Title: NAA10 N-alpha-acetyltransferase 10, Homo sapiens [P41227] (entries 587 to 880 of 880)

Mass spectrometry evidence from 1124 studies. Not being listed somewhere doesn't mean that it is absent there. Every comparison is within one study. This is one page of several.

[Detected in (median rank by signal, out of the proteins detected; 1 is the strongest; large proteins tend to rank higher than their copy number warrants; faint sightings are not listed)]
• D283 Med cells	rank 3400 of 9600 (1 study)
• spleen	rank 2000 of 3200 (1 study)
• frontal lobe	rank 1900 of 3000 (1 study)
• brain	rank 2400 of 4700 (3 studies, 2200 to 3300)
• epithelial cells	rank 1900 of 2900 (1 study)
• exocrine pancreas	rank 2700 of 5800 (2 studies, 2600 to 2700)
• dorsolateral prefrontal cortex	rank 1900 of 2800 (1 study)
• cerebellum	rank 2200 of 3700 (1 study)
• motor cortex	rank 2000 of 3000 (1 study)
• nasal epithelium ALI culture (Homo sapiens with Severe acute respiratory syndrome coronavirus 2)	rank 2300 of 4300 (1 study)
• hepatocyte spheroids	rank 2100 of 3400 (2 studies, 1800 to 2300)
• thoracic aorta	rank 2900 of 6800 (1 study)
• ileum	rank 2100 of 3500 (1 study)
• myocardium	rank 2800 of 6000 (1 study)
• Huh7 cells (Homo sapiens with MERS coronavirus)	rank 3000 of 6900 (1 study)
• medulloblastoma	rank 3100 of 7700 (2 studies, 2700 to 3500)
• intestinal organoid monolayers (Homo sapiens with microbial community)	rank 2800 of 6300 (1 study)
• CHLA-266 cells	rank 1900 of 2700 (1 study)
• prostate tumor orthograft (Homo sapiens with Mus musculus)	rank 1900 of 3000 (1 study)
• iPSC-derived midbrain progenitor cells	rank 2900 of 6700 (1 study)
• MDA-MB-231-LM2 cells	rank 2700 of 5600 (1 study)
• H1975 cells	rank 2000 of 3000 (1 study)
• nasal epithelium ALI culture	rank 2400 of 4300 (1 study)
• perirhinal cortex	rank 2500 of 4900 (1 study)
• entorhinal cortex	rank 2500 of 4800 (1 study)
• skeletal muscle	rank 2500 of 4900 (2 studies, 2300 to 2800)
• RH36 cells	rank 2400 of 4300 (1 study)
• colon mucosa	rank 2400 of 4200 (3 studies, 1800 to 2500)
• metastatic pancreatic ductal adenocarcinoma tumor	rank 3100 of 7000 (1 study)
• heart left ventricle	rank 3000 of 6800 (2 studies, 2600 to 3400)
• endometrium	rank 2300 of 4000 (1 study)
• hepatocyte-like cells	rank 2100 of 3300 (1 study)
• cervical squamous cell carcinoma cells	rank 3000 of 6300 (1 study)
• liver spheroids	rank 2900 of 5900 (1 study)
• ES-2 cells	rank 2600 of 4800 (1 study)
• kidney	rank 2800 of 5400 (2 studies, 2400 to 3100)
• brain microvascular endothelial cells	rank 2600 of 4900 (5 studies, 2300 to 2800)
• left ventricle	rank 2800 of 5600 (4 studies, 2300 to 3100)
• iPSC-derived macrophages	rank 2500 of 4500 (4 studies, 1300 to 4400)
• brown adipocytes	rank 2100 of 3100 (1 study)
• peripheral blood leukocytes	rank 2400 of 4100 (1 study)
• macrophages	rank 2400 of 3900 (1 study)
• astrocytes (Homo sapiens with Severe acute respiratory syndrome coronavirus 2)	rank 2800 of 5600 (1 study)
• hippocampus	rank 2700 of 5000 (2 studies, 2400 to 3000)
• teratoma	rank 2200 of 3400 (1 study)
• subcutaneous adipose tissue	rank 2600 of 4800 (2 studies, 2500 to 2800)
• breast tumor	rank 2500 of 4400 (4 studies, 2000 to 3100)
• melanoma	rank 3300 of 7300 (3 studies, 800 to 3400)
• pancreatic tumor	rank 3500 of 8200 (2 studies, 2700 to 4200)
• kidney tubulointerstitium	rank 3200 of 6800 (1 study)
• kidney cortex	rank 3000 of 6200 (1 study)
• skull	rank 2700 of 5100 (1 study)
• LGG275 astrocytoma cells	rank 2800 of 5300 (1 study)
• HEK293A cells	rank 2500 of 4400 (1 study)
• tumor	rank 3000 of 6200 (1 study)
• neuroepithelial stem cells	rank 2200 of 3200 (1 study)
• hepatocytes	rank 2600 of 4500 (1 study)
• heart	rank 2500 of 4300 (2 studies, 2000 to 3100)
• cortical organoids	rank 2700 of 4900 (3 studies, 2300 to 3300)
• astrocytes (Homo sapiens with Human immunodeficiency virus 1 with Severe acute respiratory syndrome coronavirus 2)	rank 2900 of 5600 (1 study)
• blood neutrophils	rank 2600 of 4300 (3 studies, 1300 to 2600)
• astrocytes	rank 2900 of 5600 (1 study)
• adrenal gland	rank 3200 of 6900 (2 studies, 2800 to 3700)
• N/TERT-1 keratinocytes	rank 3300 of 6900 (1 study)
• midbrain organoids	rank 3200 of 6300 (1 study)
• pancreatic islets	rank 2900 of 5200 (2 studies, 2300 to 3600)
• Tig120 fibroblasts	rank 2400 of 3500 (1 study)
• primary hepatocytes	rank 3000 of 5400 (2 studies, 2900 to 3000)
• iPSC-derived astrocytes	rank 3400 of 6900 (3 studies, 2000 to 3500)
• stem cell-derived cardiomyocyte aggregates	rank 2600 of 4000 (1 study)
• induced hepatocytes	rank 3200 of 5900 (1 study)
• carotid atherosclerotic plaque	rank 2700 of 4400 (1 study)
• pancreatic stroma	rank 3000 of 5300 (1 study)
• interventricular septum	rank 3100 of 5400 (1 study)
• CuFi-5 cells	rank 2500 of 3700 (1 study)
• temporal lobe	rank 2600 of 3800 (1 study)
• NCI-H660 cells	rank 4100 of 9500 (1 study)
• thyroid gland	rank 2700 of 4100 (2 studies)
• soleus muscle	rank 2900 of 4700 (2 studies, 2500 to 3300)
• CaOV3 cells	rank 3000 of 5000 (1 study)
• urinary bladder	rank 2900 of 4600 (1 study)
• KURAMOCHI cells	rank 3100 of 5100 (1 study)
• jejunal mucosa	rank 3500 of 6400 (1 study)
• liver	rank 3000 of 4900 (9 studies, middle half 2100 to 3000)
• OVSAHO cells	rank 3000 of 5000 (1 study)
• colorectal adenoma	rank 3100 of 5200 (2 studies, 2800 to 3500)
• pancreas	rank 3400 of 6200 (3 studies, 2900 to 3800)
• patient-derived tumoroids	rank 3600 of 6600 (1 study)
• dentate gyrus	rank 3100 of 4900 (1 study)
• hippocampal graft (Homo sapiens with Mus musculus)	rank 4000 of 7600 (1 study)
• cerebral cortex	rank 3400 of 5600 (3 studies, 3000 to 3600)
• frontal cortex	rank 3400 of 5500 (2 studies, 2300 to 4600)
• anterior lens capsule	rank 3500 of 5500 (1 study)
• breast	rank 3800 of 6600 (2 studies, 3000 to 4600)
• kidney tubules	rank 3400 of 5000 (1 study)
• IGROV1 cells	rank 3600 of 5200 (1 study)
• jejunal enterocytes	rank 4200 of 6200 (1 study)
• CD8+ CAR-T cells	rank 4400 of 6400 (1 study)

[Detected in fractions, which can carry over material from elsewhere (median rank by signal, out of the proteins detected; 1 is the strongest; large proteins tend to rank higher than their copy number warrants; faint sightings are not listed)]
• MDS-L cells, nucleus	rank 150 of 2400 (1 study)
• HEK293T cells, gel filtration complex fractions	rank 120 of 1500 (1 study)
• HD-MB03 cells, nucleus	rank 200 of 2200 (1 study)
• Expi293F cells, extracellular vesicles	rank 380 of 2900 (1 study)
• HEK293 cells, cytosol	rank 430 of 3500 (1 study)
• HEK293F cells, cytosol	rank 430 of 2900 (1 study)
• IMR-90 cells, soluble fraction	rank 740 of 7100 (1 study)
• apoptotic bodies, extracellular vesicles	rank 440 of 2200 (1 study)
• fibroblasts, cytosol	rank 720 of 6100 (1 study)
• fibroblasts, cytosol (Homo sapiens with Murine respirovirus)	rank 740 of 5900 (1 study)
• 16HBE14o- cells, microvesicles	rank 680 of 3800 (1 study)
• HEK293F cells, cytoplasm	rank 850 of 5700 (1 study)
• SW480 cells, culture medium	rank 800 of 5100 (1 study)
• MDA-MB-231 cells, cytosol	rank 780 of 4200 (1 study)
• pancreatic cancer cell lines, cell surface	rank 750 of 3600 (1 study)
• MIA PaCa-2 cells, soluble fraction	rank 560 of 2000 (1 study)
• BEAS-2B cells, cytoplasm	rank 780 of 3800 (1 study)
• LS1034 cells, culture medium	rank 960 of 5700 (1 study)
• HCT116 cells, culture medium	rank 640 of 2500 (1 study)
• BEAS-2B cells, nucleus	rank 770 of 3600 (1 study)
• naive pluripotent stem cells, chromatin	rank 1100 of 5600 (1 study)
• HEK293 cells, nucleoplasm	rank 920 of 4000 (1 study)
• iPSC-derived motor neurons, synaptosomes	rank 850 of 3300 (1 study)
• Jurkat cells, extracellular vesicles	rank 890 of 3600 (1 study)
• HEK293T cells, microsomes	rank 1200 of 6400 (1 study)
• HCT116 cells, cytoplasm	rank 770 of 2700 (1 study)
• K562 cells, NP-40-soluble fraction	rank 1100 of 5400 (1 study)
• 16HBE14o- cells, microvesicles (Homo sapiens with Mycobacteroides abscessus)	rank 1100 of 4500 (1 study)
• HCT116 cells, nucleus	rank 1000 of 3500 (1 study)
• HBEC34-KT cells, culture medium	rank 1300 of 5000 (1 study)
• kidney organoids, cellular fraction	rank 1200 of 4100 (1 study)
• engineered vascular tissue, ECM-enriched extract (guanidine)	rank 2100 of 7800 (1 study)

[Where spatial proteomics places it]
• cytosol	SGBS preadipocytes, THP-1 cells, iNeurons, iPSC-CMs
• cytosol, including cytoskeleton	HCC827 cells, MCF7 cells, NCI-H322 cells

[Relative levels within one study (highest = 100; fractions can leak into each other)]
• haematopoietic and lymphoid cancer cell lines 100, autonomic ganglia cancer cell lines 91, bone cancer cell lines 59, large intestine cancer cell lines 54, down to biliary tract cancer cell lines 28
• HCC1937 cells 100, BT-549 cells 81, HCC1599 cells 70, SUM185PE cells 69, down to HCC2157 cells 50
• RKO cells 100, HT-29 cells 82, induced pluripotent stem cells 52
• MKN cells 100, NUGC cells 37, HFE cells 31
• fractions of trophectoderm stem cells: whole 100, extracellular vesicles 57, nanovesicles 32
• HLE cells 100, HLF cells 100, PH5CH hepatocytes 78, PLC/PRF/5 cells 74, down to HepG2 cells 40
• SW1990 cells 100, MIA PaCa-2 cells 87, HPAC cells 78, Panc 10.05 cells 70, down to AsPC-1 cells 44
• HLE cells 100, HLF cells 99, PH5CM-LTb1 cells 81, PH5CH cells 78, down to HepG2 cells 40
• NIH:OVCAR-3 cells 100, JHOC-5 cells 94, ES-2 cells 81, A2780 cells 73, down to IGROV1 cells 44
• fractions of HEK293T cells: whole 100, microsomes 80, REEP5-positive ER membrane vesicles 31
• fractions of HEK293T cells: whole 100, microsomes 56, SEC61b-positive ER membrane vesicles 16
• fractions of MDA-MB-231 cells: small extracellular vesicles 100, blebbisomes 37, motile vesicles 37, large extracellular vesicles 34

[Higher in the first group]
• PeS-9 (4 µM, 48 h) vs DMSO vehicle, in human 22Rv1 prostate cancer cells: 1.8x (n=3)
• EBV infection (2 days) vs uninfected, in primary B cells isolated from human peripheral blood and cultured: 1.5x (n=3)
• EBV infection (4 days) vs uninfected, in primary B cells isolated from human peripheral blood and cultured: 1.8x (n=3)
• EBV infection (7 days) vs uninfected, in primary B cells isolated from human peripheral blood and cultured: 1.6x (n=3)
• EBV infection (14 days) vs uninfected, in primary B cells isolated from human peripheral blood and cultured: 1.3x (n=3)
• EBV infection (28 days) vs uninfected, in primary B cells isolated from human peripheral blood and cultured: 1.3x (n=3)
• bone marrow (immature) reticulocytes vs circulating reticulocytes, in human bone marrow reticulocytes vs human circulating reticulocytes isolated from peripheral blood: 7.8x (n=4)
• SARS-CoV-2 infection (24 h) vs mock, in human Calu-3 cells: 1.6x (n=3)
• colorectal adenocarcinoma vs matched benign colonic mucosa, in colorectal adenocarcinoma tissue of colorectal cancer patients vs colonic mucosa of colorectal cancer patients: 1.6x (n=15)
• heat shock vs control, in crude chromatin fraction of human HEK293 cells: 2.3x (n=3)
• heat shock followed by recovery vs control, in crude chromatin fraction of human HEK293 cells: 2.3x (n=3)
• iPSC 201B7 vs parental dermal fibroblasts, in human induced pluripotent stem cells 201B7 vs human dermal fibroblasts HDF1388 in culture: 7.8x (n=3)
• JC polyomavirus infection (day 21) vs mock infection, in small extracellular vesicles from the supernatant of human iPSC-derived astrocytes: 1.7x (n=4)
• JC polyomavirus infection (day 28) vs mock infection, in small extracellular vesicles from the supernatant of human iPSC-derived astrocytes: 1.7x (n=4)
• chronic BRAF-inhibitor resistant vs parental, both DMSO-treated, in human K029A melanoma cells: 1.9x (n=3)
• MYLIP knockdown vs non-targeting control, in lysosomes isolated by Lyso-IP from human K562 CRISPRi cells (total lysosomal extract): 2.8x (n=3)
• PUM2 siRNA vs non-targeting siRNA, in human KGN granulosa tumor cells: 1.5x (n=3)
• hepatocellular carcinoma tumor vs adjacent non-tumor tissue, in liver tissue from patients with hepatocellular carcinoma: 2.4x (n=124)
• lymphocyte-rich hepatocellular carcinoma vs adjacent normal tissue, in formalin-fixed paraffin-embedded liver tissue from patients with hepatocellular carcinoma: 2.6x (n=13)
• radioresistant OE33R vs parental radiosensitive OE33P, in human OE33 oesophageal adenocarcinoma cells: 1.5x (n=4)
• signet ring carcinoma cells vs non-cancerous epithelial cells, in laser-microdissected cells from formalin-fixed prostate tissue of a patient with signet ring cell carcinoma: 1.8x (n=3)
• 12 h after enzymatic dissociation vs undissociated monolayer, in human induced pluripotent stem cell-derived retinal pigment epithelium monolayers: 1.5x (n=3)
• 48 h after enzymatic dissociation vs undissociated monolayer, in human induced pluripotent stem cell-derived retinal pigment epithelium monolayers: 1.8x (n=3)
• stage T2-T3 grade 3 vs stage Ta grade 1 tumours, in urothelial bladder cancer tissue from patients: 4.6x (n=6)

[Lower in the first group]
• 6 Gy irradiation (48 h) vs untreated, in PBRM1 knockout cells, in human 1BR3-hTERT immortalized fibroblasts: 1.4x (n=2)
• osteogenic induction for 14 days vs growth medium (day 0), mock control cells, in human ASC/TERT1 adipose-derived mesenchymal stem cells carrying an empty vector: 1.9x (n=3)
• day 25 vs day 0 of differentiation, in human cerebral organoids derived from stem cells: 1.4x (n=4)
• doxycycline-induced EWSR1-ERG knockdown vs untreated, in human CHLA-25 Ewing sarcoma cells with doxycycline-inducible EWSR1-ERG shRNA: 1.7x (n=3)
• cortical organoids (IDMA medium) vs undifferentiated iPSCs, in 10-week cortical organoids differentiated from human induced pluripotent stem cells vs human induced pluripotent stem cells (UCLiOO017-A-1 line): 1.6x (n=3)
• cortical organoids (BrainPhys medium) vs undifferentiated iPSCs, in 10-week cortical organoids differentiated from human induced pluripotent stem cells vs human induced pluripotent stem cells (UCLiOO017-A-1 line): 1.6x (n=3)
• STM METTL3 inhibitor vs DMSO, in cultured human cells: 1.4x (n=4)
• 120 days of differentiation vs undifferentiated stem cells, in human neocortex-derived neuroepithelial stem cell cultures: 1.7x (n=2)
• embryoid body differentiation vs undifferentiated stem cells, in embryoid bodies differentiated from human HS980 embryonic stem cells vs human HS980 embryonic stem cells: 1.5x (n=3)
• doxycycline-induced EWSR1-FLI1 knockdown vs untreated, in human EW-22 Ewing sarcoma cells with doxycycline-inducible EWSR1-FLI1 shRNA: 1.6x (n=3)
• doxycycline-induced EWSR1-ERG knockdown vs untreated, in human EW-3 Ewing sarcoma cells with doxycycline-inducible EWSR1-ERG shRNA: 1.5x (n=3)
• neoplastic parenchyma vs histologically healthy acinar parenchyma, in microdissected parenchymal regions of pancreas from pancreatic ductal adenocarcinoma patients: 1.7x (n=9)
• gefitinib-resistant HCC827/GR vs parental HCC827, in human HCC827 lung adenocarcinoma cells: 1.8x (n=3)
• MRPS27 knockout vs wild type, in human HEK293 cells: 2.5x (n=4)
• MRPS31 knockout vs wild type, in human HEK293 cells: 2.2x (n=4)
• 10 µM tebufenpyrad vs DMSO, 24 h, in differentiated human HepaRG liver cells: 2.8x (n=3)
• day 12 of hepatogenic differentiation vs day 0 undifferentiated, in human induced pluripotent stem cells undergoing hepatogenic differentiation: 2.6x (n=4)
• day 12 of HC3X differentiation vs day 0 undifferentiated, in human induced pluripotent stem cells undergoing hepatogenic differentiation: 3.2x (n=4)
• day 20 of HC3X differentiation vs day 0 undifferentiated, in human induced pluripotent stem cells undergoing hepatogenic differentiation: 3.4x (n=4)
• MG132 (from 2 h after infection) vs no MG132, in vaccinia virus infection at 12 h, in human HFFF-TERT fibroblasts: 1.3x (n=3)
• venetoclax-azacitidine resistant subline vs parental, in human HL-60 acute myeloid leukemia cells: 2x (n=4)
• 25 µM mitragynine (24 h) vs DMSO vehicle, in human HT-29 colorectal adenocarcinoma cells: 1.5x (n=5)
• 50 µM mitragynine (24 h) vs DMSO vehicle, in human HT-29 colorectal adenocarcinoma cells: 2x (n=5)
• induced hepatocytes vs iPSCs, both control, in induced hepatocytes differentiated from human iPSCs in culture vs human induced pluripotent stem cells: 1.5x (n=5)
• Ngn2-induced neurons (18 days) vs hiPSCs, in human hiPSC-derived Ngn2-induced neurons vs human hiPSCs: 2.1x (n=2)
• day 8 vs day 0 of neuronal differentiation, in H9 human embryonic stem cells differentiating into induced neurons by NGN2 induction: 1.4x (n=2)
• day 10 vs day 0 of neuronal differentiation, in H9 human embryonic stem cells differentiating into induced neurons by NGN2 induction: 1.7x (n=2)
• day 12 vs day 0 of neuronal differentiation, in H9 human embryonic stem cells differentiating into induced neurons by NGN2 induction: 1.4x (n=2)
• 9 days of differentiation vs undifferentiated iPSCs, in human iPSC-derived NGN2-induced glial-free excitatory neurons (igNeurons) differentiated from iPSCs: 3.5x (n=3)
• day 40 neurons vs undifferentiated iPSCs, in human iPSC-derived NGN2-induced glial-free excitatory neurons (igNeurons) differentiated from iPSCs: 2.9x (n=3)
• day 28 of neuronal differentiation vs undifferentiated iPSCs, in human KOLF2.1J iPSCs differentiated into neurons in culture: 1.8x (n=5)
• day 5 vs day 0 of doxycycline-induced NGN3 differentiation, in human NGN3-inducible iPSC-derived neurons (NGN3m line) differentiated in culture: 2.1x (n=3)
• day 5 vs day 3 of doxycycline-induced NGN3 differentiation, in human NGN3-inducible iPSC-derived neurons (NGN3m line) differentiated in culture: 2.3x (n=3)
• day 7 of differentiation vs day 0 iPSCs, in human Ff-I01 iPSCs differentiated into hepatocyte-like cells in 2D culture: 2.3x (n=3)
• day 9 of differentiation vs day 0 iPSCs, in human Ff-I01 iPSCs differentiated into hepatocyte-like cells in 2D culture: 2.1x (n=3)
• day 11 of differentiation vs day 0 iPSCs, in human Ff-I01 iPSCs differentiated into hepatocyte-like cells in 2D culture: 2.5x (n=3)
• day 13 of differentiation vs day 0 iPSCs, in human Ff-I01 iPSCs differentiated into hepatocyte-like cells in 2D culture: 3.2x (n=3); this study has 2 more such comparisons
• differentiation day 1 (24 h) vs proliferating myoblasts (day -1), in immortalized human KM155C25 skeletal muscle satellite cells: 1.4x (n=3)
• differentiation day 2 (48 h) vs proliferating myoblasts (day -1), in immortalized human KM155C25 skeletal muscle satellite cells: 1.5x (n=3)
• differentiation day 3 (72 h) vs proliferating myoblasts (day -1), in immortalized human KM155C25 skeletal muscle satellite cells: 2x (n=3)
• differentiation day 4 (96 h) vs proliferating myoblasts (day -1), in immortalized human KM155C25 skeletal muscle satellite cells: 2.4x (n=3)
• day 15 of differentiation vs day 0, wild type, in human LUHMES cells differentiated towards neurons in culture: 2.1x (n=3)
• palbociclib (7 days) vs DMSO, in serum-containing medium, in human MDA-MB-231 breast cancer cells: 1.5x (n=2)
• ALKAL2 with lorlatinib vs ALKAL2 alone, 24 h, in human NB1 neuroblastoma cells: 1.3x (n=2)
• 500 nM brequinar (7 days) vs DMSO, in human PaTu-8902 pancreatic cancer cells: 1.6x (n=3)
• 5 uM brequinar (7 days) vs DMSO, in human PaTu-8902 pancreatic cancer cells: 1.5x (n=3)
• day 8 vs day 0 of neuronal induction, 2D culture, in human ReNcell neural stem cells differentiated into neurons: 1.6x (n=2)
• day 18 vs day 0 of neuronal induction, 2D culture, in human ReNcell neural stem cells differentiated into neurons: 1.6x (n=2)
• differentiated vs undifferentiated, wild type, in human SH-SY5Y neuroblastoma cells: 1.7x (n=3)
• retinoic acid in 10% FBS for 6 days vs undifferentiated, in human SH-SY5Y neuroblastoma cells: 1.9x (n=3)
• retinoic acid then retinoic acid plus TPA in 10% FBS for 6 days vs undifferentiated, in human SH-SY5Y neuroblastoma cells: 1.6x (n=3)
• retinoic acid in 3% FBS for 6 days vs undifferentiated, in human SH-SY5Y neuroblastoma cells: 1.6x (n=3)
• FB23-2 (8 µM, 24 h) vs DMSO, in patient-derived SU-DIPGXIII diffuse midline glioma cells: 1.8x (n=3)
• SW620 vs SW480 cells, in human SW620 colorectal adenocarcinoma cells vs human SW480 colorectal adenocarcinoma cells: 1.5x (n=3)
• PMA-differentiated M0 macrophages vs undifferentiated THP-1 monocytes, in PMA-differentiated human THP-1 macrophages vs human THP-1 cells: 1.5x (n=3)
• TA shRNA knockdown vs wild type (10 days), in human WaGa Merkel cell carcinoma cells: 1.7x (n=3)

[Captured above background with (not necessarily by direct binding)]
• GST-Spike tail (1237-1273) pull-down vs GST alone, in glutathione-Sepharose pull-downs from human 293T cell lysate: quantified only in Full tail (n=3)
• Kir2.1 Δ314-315 mutant BioID vs transmembrane control BioID, in BirA*-FLAG bait BioID streptavidin pull-downs from human Flp-In T-REx 293 cells: 7.1x (n=3)
• K57A-Rlig1 pull-down vs bead control, menadione-treated cells, in pull-downs with recombinant K57A-Rlig1 from lysates of human HEK293 Rlig1-knockout cells vs pull-downs with beads alone from lysates of human HEK293 Rlig1-knockout cells: 4.4x (n=3)
• FLAG-SCRIB pull-down vs control pull-down, in anti-FLAG pull-downs from human HEK293T cells: quantified only in SCRIB bait (n=9)
• GFP-TRIB2 pull-down vs GFP alone, in anti-GFP pull-downs from human HEK293T cells transiently expressing GFP-fusion proteins: 6.3x (n=3)
• APEX2-HspB2 with equimolar HspB3 vs APEX2-NLS control, in streptavidin pull-downs of biotinylated proteins from human HEK293T cells: 2.3x (n=2)
• Flag-p62 pull-down vs empty vector pull-down, in anti-Flag pull-downs from human HEK293T cells: quantified only in Flag-p62 (n=3)
• NUDT5 Y74F-3xFlag pull-down vs untagged control pull-down, in anti-FLAG pull-downs from human HEK293T cells: 3x (n=3, technical repeats)
• STAT1-TurboID vs TurboID-GFP, no IFN-α2, in streptavidin pull-downs of biotinylated proteins from human MRC-5/hTERT lung fibroblasts expressing TurboID fusions: 3.9x (n=3)
• STAT1-TurboID vs TurboID-GFP, both with IFN-α2 for 20 min, in streptavidin pull-downs of biotinylated proteins from human MRC-5/hTERT lung fibroblasts expressing TurboID fusions: 2.5x (n=3)
• STAT1-TurboID vs TurboID-GFP, both with IFN-α2 for 120 min, in streptavidin pull-downs of biotinylated proteins from human MRC-5/hTERT lung fibroblasts expressing TurboID fusions: 4.6x (n=3)

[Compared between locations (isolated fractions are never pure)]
• embryonal carcinoma cells vs foreskin fibroblasts, in Homo sapiens: 1.8x higher (n=3)
• nucleus vs cytosol, resting cells, in Homo sapiens CD4+ T cells: 6.1x lower (n=3)
• membrane/organelle fraction vs cytosol, resting cells, in Homo sapiens CD4+ T cells: 3.6x lower (n=3)
• nucleus vs cytoplasm in mock-infected cells, in Homo sapiens cultured cells: 2.2x lower (n=4)
• cultured fibroblasts vs cultured keratinocytes, in Homo sapiens: 2.5x higher (n=5)
• supermeres vs extracellular vesicle pellet, 3D culture, in conditioned medium of human DiFi colorectal cancer cells: quantified only in EV pellet 3D (n=3)
• nuclear fraction vs cytoplasmic fraction, in Homo sapiens HEK293F cells: 4x lower (n=4)
• microsomes vs cell lysate, in human HEK293T cells expressing cleavable epitope-tagged REEP5: 1.3x lower (n=3)
• microsomes vs cell lysate, in human HEK293T cells expressing cleavable epitope-tagged SEC61b: 1.8x lower (n=3)
• hepatic stellate cells vs hepatocytes, in Homo sapiens: 9x higher (n=3)
• HepG2 cells vs PH5CH hepatocytes, in Homo sapiens: 2x lower (n=3)
• HT-29 cells vs iPSCs, in Homo sapiens: 1.6x higher (n=3)
• Huh-7 Lunet hepatoma cells vs HEK293 cells, in Homo sapiens: 7.2x lower (n=4)
• KURAMOCHI vs NIHOVCAR3 cells, in Homo sapiens: 1.5x lower (n=6)
• liver sinusoidal endothelial cells vs hepatocytes, in Homo sapiens: 17x higher (n=3)
• MoVes vs small EVs, in extracellular vesicles from human MDA-MB-231 breast cancer cells: 2.6x lower (n=3)
• nucleus vs whole cell input, in human neural stem cells: 1.7x lower (n=4)
• nucleus vs cytosol, in human neural stem cells: 1.9x lower (n=4)
• RKO cells vs iPSCs, in Homo sapiens: 1.9x higher (n=3)
• extruded nanovesicles vs whole cell lysate, in Homo sapiens trophectoderm stem cells: 3.6x lower (n=5)
• extracellular vesicles vs whole cell lysate, in Homo sapiens trophectoderm stem cells: 1.7x lower (n=6)

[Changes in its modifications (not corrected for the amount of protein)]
• K165 ubiquitination (GlyGly-Lys) (P41227): SARS-CoV-2 infection (24 h) vs mock, in human A549-ACE2 cells: 2.7x lower (n=4)
• K165 acetylation (P41227): HDAC3 knockout with catalytically inactive HDAC3 vs wild type, in human HAP1 cells: 1.5x lower (n=3)
• S182 phosphorylation (P41227): hypoxia and glucose deprivation vs normoxia and glucose-replete, in human 5637 bladder cancer cells: 3.2x lower (n=3)
• S182 phosphorylation (P41227): 30 min anti-IgM stimulation vs unstimulated, both with DMSO solvent, in human BL-2 Burkitt lymphoma cells: 1.7x lower (n=2)
• S182 phosphorylation (P41227): calcium ionophore-derived EVs (30 min) vs PBS, in human HMEC-1 microvascular endothelial cells: 1.5x higher (n=3)
• S182 phosphorylation (P41227): activation for 15 min vs unstimulated, in human Jurkat T cells: 2.3x lower (n=3)
• S182 phosphorylation (P41227): activation for 6 h vs unstimulated, in human Jurkat T cells: 3.6x lower (n=3)
• S182 phosphorylation (P41227): activation for 18 h vs unstimulated, in human Jurkat T cells: 2.7x lower (n=3)
• S182 phosphorylation (P41227): cisplatin for 24 h vs untreated, V5-CT45 cells, in human OVCAR5 ovarian cancer cells: 2x lower (n=4)
• S186 phosphorylation (P41227): MRTX1257 (72 h) vs DMSO, in human NCI-H358 lung cancer cells: 1.7x lower (n=4)
• S186 phosphorylation (P41227): activation for 6 h vs unstimulated, in human Jurkat T cells: 2.7x lower (n=3)
• S186 phosphorylation (P41227): 10% serum (10 min) vs untreated, in human ML-1 cells: 1.9x lower (n=4)
• S186 phosphorylation (P41227): cisplatin for 24 h vs untreated, V5-CT45 cells, in human OVCAR5 ovarian cancer cells: 1.8x higher (n=4)
• S186 phosphorylation (P41227): USP7 inhibitor (2 h) vs untreated, in human retinal pigment epithelial cells: 2.4x lower (n=3)
• S186 phosphorylation (P41227): USP7 inhibitor (4 h) vs untreated, in human retinal pigment epithelial cells: 3.1x lower (n=2)
• S186 phosphorylation (P41227): okadaic acid vs untreated, in human retinal pigment epithelial cells: 1.7x lower (n=3)
• S186 phosphorylation (P41227): MRTX1257 (72 h) vs DMSO, in human SW837 colorectal cancer cells: 1.4x lower (n=4)
• S189 phosphorylation (P41227): cisplatin for 24 h vs untreated, V5-CT45 cells, in human OVCAR5 ovarian cancer cells: quantified only in CT45 cisplatin 24h (n=4)
• S189 phosphorylation (P41227): vvDD-IL2 vaccinia virus infection vs mock, in human PANC-1 pancreatic carcinoma cells: 1.5x higher (n=4)
• S190 phosphorylation (P41227): vvDD-IL2 vaccinia virus infection vs mock, in human PANC-1 pancreatic carcinoma cells: 3x higher (n=4)
• S205 phosphorylation (P41227): CT45 siRNA vs control siRNA, carboplatin, in human 59M ovarian cancer cells: 2.3x lower (n=4)
• S205 phosphorylation (P41227): MRTX1257 (72 h) vs DMSO, in human NCI-H358 lung cancer cells: 1.3x lower (n=4)
• S205 phosphorylation (P41227): monkeypox virus infection (24 h) vs mock, in human foreskin fibroblast HFF-1 cells: 2x higher (n=5)
• S205 phosphorylation (P41227): activation for 6 h vs unstimulated, in human Jurkat T cells: 2.5x lower (n=3)
• S205 phosphorylation (P41227): USP7 inhibitor (2 h) vs untreated, in human retinal pigment epithelial cells: 1.5x lower (n=3)
• S205 phosphorylation (P41227): USP7 inhibitor (4 h) vs untreated, in human retinal pigment epithelial cells: 1.6x lower (n=2)
• S205 phosphorylation (P41227): okadaic acid vs untreated, in human retinal pigment epithelial cells: 1.5x lower (n=3)
• S205 phosphorylation (P41227): 2 µM rosiglitazone vs solvent control, in differentiated human SGBS adipocytes at day 12: 5.1x higher (n=4)
• S205 phosphorylation (P41227): differentiated adipocytes (solvent) vs preadipocytes, in differentiated human SGBS adipocytes at day 12 vs human SGBS preadipocytes: 3.7x lower (n=4)
• S205 phosphorylation (P41227): SCF (8 min) vs untreated, in human skin-derived mast cells cultured from skin: 2x lower (n=3)
• S205 phosphorylation (P41227): SCF (30 min) vs untreated, in human skin-derived mast cells cultured from skin: 17x lower (n=3)
• S205 phosphorylation (P41227): SCF (8 min) vs untreated, in human skin-derived mast cells cultured from foreskin tissue: 2x lower (n=3)
• S205 phosphorylation (P41227): SCF (30 min) vs untreated, in human skin-derived mast cells cultured from foreskin tissue: 17x lower (n=3)
• S205 phosphorylation (P41227): 4 days vs 0 min of differentiation, in human pluripotent stem cells differentiating into cerebral organoids: 1.3x higher (n=4)
• S205 phosphorylation (P41227): 8 days vs 0 min of differentiation, in human pluripotent stem cells differentiating into cerebral organoids: 1.3x higher (n=4)
• S205 phosphorylation (P41227): MRTX1257 (72 h) vs DMSO, in human SW837 colorectal cancer cells: 2.2x lower (n=4)
• S209 phosphorylation (P41227): vvDD-IL2 vaccinia virus infection vs mock, in human PANC-1 pancreatic carcinoma cells: 1.3x higher (n=4)
• S213 and/or S216 phosphorylation (P41227): monkeypox virus infection (24 h) vs mock, in human foreskin fibroblast HFF-1 cells: 2.1x higher (n=5)